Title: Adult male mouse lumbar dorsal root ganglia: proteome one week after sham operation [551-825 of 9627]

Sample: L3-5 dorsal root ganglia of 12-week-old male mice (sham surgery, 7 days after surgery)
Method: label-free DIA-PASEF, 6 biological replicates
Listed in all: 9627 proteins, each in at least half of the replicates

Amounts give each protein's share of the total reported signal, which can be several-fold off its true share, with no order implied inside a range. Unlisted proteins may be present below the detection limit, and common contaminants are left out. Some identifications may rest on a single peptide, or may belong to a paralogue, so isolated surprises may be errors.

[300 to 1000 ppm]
Abhd12 [Q99LR1]; Acaa1a/Acaa1b [Q921H8]; Actg2 [P63268]; Actr3 [Q99JY9]; Add1 [Q9QYC0]; Ahcyl1/Ahcyl2 [Q80SW1]; Ahsa1 [Q8BK64]; Aimp1 [P31230]; Aldh18a1 [Q9Z110]; Aldh1a1/Aldh1a2/Aldh1a3/… [P24549]; Ap2a1/Ap2a2 [P17426]; Arf4 [P61750]; Arpc4 [P59999]; Atp1a3 [Q6PIC6]; Atp2a1/Atp2a2 [Q8R429]; Atp5pf [P97450]; Auh [Q9JLZ3]; Bcap31 [Q61335].
Ca3 [P16015]; Camk2d [Q6PHZ2]; Camk2g [Q923T9]; Capn2 [O08529]; Cfl2 [P45591]; Clic1 [Q9Z1Q5]; Cltb [Q6IRU5]; Cnn3 [Q9DAW9]; Copb2 [O55029]; Cotl1 [Q9CQI6]; Cox5b [P19536]; Cpa3 [P15089]; Csk [P41241]; Cyb5b [Q9CQX2]; Dag1 [Q62165]; Dctn2 [Q99KJ8]; Ddt [O35215]; Decr1 [Q9CQ62].
Dhrs1 [Q99L04]; Dhx9 [O70133]; Dnm1l [Q8K1M6]; Dpysl5 [Q9EQF6]; Dstn [Q9R0P5]; Dync1li1 [Q8R1Q8]; Ecpas [Q6PDI5]; Eif3a [P23116]; Eml5 [Q8BQM8]; Eno3 [P21550]; Epb41/Epb41l3 [P48193]; Esyt1 [Q3U7R1]; Ewsr1 [Q61545]; Fabp4/Pmp2 [P04117]; Fbln5 [Q9WVH9]; Fbxo2 [Q80UW2]; Fdps [Q920E5]; Fgb [Q8K0E8].
Fh [P97807]; Fkbp2 [P45878]; Fkbp4 [P30416]; Ftl1 [P29391]; Gnao1 [P18872]; Gnaq [P21279]; Gnas; Gnb2 [P62880]; H1-4 [P43274]; Hadh [Q61425]; Hbb-y [P02104]; Hmgcs1 [Q8JZK9]; Hnrnpab [Q99020]; Hnrnph2 [P70333]; Hsd17b11 [Q9EQ06]; Hyou1 [Q9JKR6]; Ilk [O55222]; Itga6 [Q61739].
Itgb4 [A2A863]; Kif5a/Kif5b/Kif5c [P33175]; Lars1 [Q8BMJ2]; Lcp1 [Q61233]; Lgmn [O89017]; Lmnb1 [P14733]; Mapt [P10637]; Mars1 [Q68FL6]; Mcpt4 [P21812]; Mlec [Q6ZQI3]; Nap1l1/Nap1l4 [P28656]; Napa/Napb [Q9DB05]; NARS1; Ndufa10 [Q99LC3]; Ndufa12 [Q7TMF3]; Ndufa9 [Q9DC69]; Ndufb10 [Q9DCS9]; Ndufs2 [Q91WD5].
Ndufs7 [Q9DC70]; Ndufv1 [Q91YT0]; Nipsnap2 [O55126]; Nono [Q99K48]; Pa2g4 [P50580]; Pafah1b1 [P63005]; Pafah1b2 [Q61206]; Pcbp3 [P57722]; Pck2 [Q8BH04]; Pfkm [P47857]; Pgd [Q9DCD0]; Pgm1 [Q9D0F9]; Pgrmc1 [O55022]; Plcb1 [Q9Z1B3]; Pllp [Q9DCU2]; Ppp3ca/Ppp3cb/Ppp3cc [P63328]; Psap [Q61207]; Psma7 [Q9Z2U0].
Psmb1 [O09061]; Psmb8 [P28063]; Psmd11 [Q8BG32]; Ptbp1 [P17225]; Ptms [Q9D0J8]; Purb [O35295]; Rab14 [Q91V41]; Rab1b [Q9D1G1]; Rala [P63321]; Rap1gds1 [E9Q912]; Ribc2 [Q9D4Q1]; Rpl18 [P35980]; Rpl19 [P84099]; Rpl36 [P47964]; Rps17 [P63276]; Rps27l [Q6ZWY3]; Rtcb [Q99LF4]; Rtn1 [Q8K0T0].
S100a4 [P07091]; Samm50 [Q8BGH2]; Sars1 [P26638]; Sdha [Q8K2B3]; Septin9 [Q80UG5]; Serpinc1 [P32261]; Sfxn3 [Q91V61]; Slc25a11 [Q9CR62]; Slc2a1 [P17809]; Snd1 [Q78PY7]; Sptb/Sptbn1 [P15508]; Sri [Q6P069]; Srsf2 [Q62093]; Suclg1 [Q9WUM5]; Syncrip [Q7TMK9]; Tardbp [Q921F2]; Them6 [Q80ZW2]; Thumpd3 [P97770].
Tmed9 [Q99KF1]; Tmx3 [Q8BXZ1]; Tomm34 [Q9CYG7]; Ube2d2/Ube2d2b/Ube2d3 [P62838]; Ube2o [Q6ZPJ3]; Unc45a [Q99KD5]; Uso1 [Q9Z1Z0]; Usp5 [P56399]; Vwa1 [Q8R2Z5]; Wdr1 [O88342]; Wdr83 [Q9DAJ4]; Yars1 [Q91WQ3]; Ybx1 [P62960].

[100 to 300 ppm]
Acadvl [P50544]; Acot9 [Q9R0X4]; Actr2 [P61161]; Acyp2 [P56375]; Add3 [Q9QYB5]; Afdn [Q9QZQ1]; Ak1 [Q9R0Y5]; Akap12 [Q9WTQ5]; Alyref/Alyref2 [O08583]; Anxa4 [P97429]; Anxa7 [Q07076]; Ap1b1/Ap2b1 [O35643]; Ap2m1 [P84091]; Arpc1b [Q9WV32]; Arpc2 [Q9CVB6]; Asah1 [Q9WV54]; Aspa [Q8R3P0]; Atp1b3 [P97370]; Atp2b1/Atp2b4 [G5E829].
Atp4a [Q64436]; Atp6v1b2 [P62814]; B2m [P01887]; C3 [P01027]; Cadm3 [Q99N28]; Calu [O35887]; Cand1 [Q6ZQ38]; Capza2 [P47754]; Cdipt [Q8VDP6]; Ces1c [P23953]; Chchd3 [Q9CRB9]; Chmp4b [Q9D8B3]; Clta [O08585]; Cma1 [P21844]; Col18a1 [P39061]; Coro1a [O89053]; Cox6b1 [P56391]; Cp [Q61147]; Cyb5a [P56395].
Cyc1 [Q9D0M3]; Ddx39b [Q9Z1N5]; Ddx5 [Q61656]; Dmd/Drp2 [P11531]; Eef1akmt1 [Q9CY45]; Eef1e1 [Q9D1M4]; Ehd1/Ehd3 [Q9WVK4]; Eif3e [P60229]; Eif3l [Q8QZY1]; Eloc [P83940]; Eppk1/Plec [Q8R0W0]; Erp29 [P57759]; Farsb [Q9WUA2]; Fkbp1a [P26883]; Ganab [Q8BHN3]; Gars1 [Q9CZD3]; Gart [Q64737]; Gjc3 [Q921C1]; Glod4 [Q9CPV4].
Gls [D3Z7P3]; Gpm6b [P35803]; Gpx1 [P11352]; Gstm5 [P48774]; Hacd3 [Q8K2C9]; Hars1/Hars2 [Q61035]; Hdlbp [Q8VDJ3]; Hnrnpc [Q9Z204]; Hnrnpul2 [Q00PI9]; Hp1bp3 [Q3TEA8]; Hsd17b10 [O08756]; Hsd17b12 [O70503]; Ighg1; Ighg2b [P01867]; Itgb1 [P09055]; Khdrbs1 [Q60749]; Kif21a [Q9QXL2]; Lxn [P70202]; Me1 [P06801].
Nacad [Q5SWP3]; Ndrg2 [Q9QYG0]; Ndufs8 [Q8K3J1]; Ndufv2 [Q9D6J6]; Nherf1 [P70441]; Otub1 [Q7TQI3]; Pds5a [Q6A026]; Phf24 [Q80TL4]; Prkcd [P28867]; Psma4 [Q9R1P0]; Psma6 [Q9QUM9]; Psmc2 [P46471]; Psmc3 [O88685]; Ptcd3 [Q14C51]; Rab5a [Q9CQD1]; Rab5b [P61021]; Rpl38 [Q9JJI8]; Rps6ka5 [Q8C050]; Scrn1 [Q9CZC8].
Sec61b [Q9CQS8]; Sec61g [P60060]; Septin8 [Q8CHH9]; Serbp1 [Q9CY58]; Serpinb1a [Q9D154]; Slc12a2 [P55012]; Slc44a1 [Q6X893]; Slc4a4 [O88343]; Snx1/Snx2 [Q9WV80]; Srsf3 [P84104]; Srsf7 [Q8BL97]; Ssb [P32067]; Ssr4 [Q62186]; Susd2 [Q9DBX3]; Tmx2 [Q9D710]; Tnnc2 [P20801]; Ubxn2b [Q0KL01]; Upf1 [Q9EPU0]; Uqcr10 [Q8R1I1].
Vps53 [Q8CCB4]; Wars1 [P32921]; Xab2 [Q9DCD2]; Znf423 [Q80TS5].